**QSOX2 – Sulfhydryl oxidase in Sus scrofa [A0A287AR56]**

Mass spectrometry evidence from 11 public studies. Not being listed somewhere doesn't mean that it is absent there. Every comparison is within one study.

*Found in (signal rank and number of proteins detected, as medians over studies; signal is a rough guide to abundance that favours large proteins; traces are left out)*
- anterior pituitary cells  #390 of 6400 (1 study)
- pancreas  #1100 of 6500 (2 studies)
- granulosa cells  #980 of 3100 (1 study)
- blood plasma  #560 of 1000 (1 study)
- pancreatic ductal organoids  #2500 of 8300 (1 study)
- endometrium  #2100 of 5100 (1 study)
- pituitary gland  #2400 of 6400 (1 study)
- lung  #3300 of 6100 (1 study)
- liver  #3500 of 5600 (1 study)

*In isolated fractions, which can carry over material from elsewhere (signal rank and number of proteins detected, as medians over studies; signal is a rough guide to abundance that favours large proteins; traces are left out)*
- gastric parietal cells, stimulation-associated vesicles  #120 of 2400 (1 study)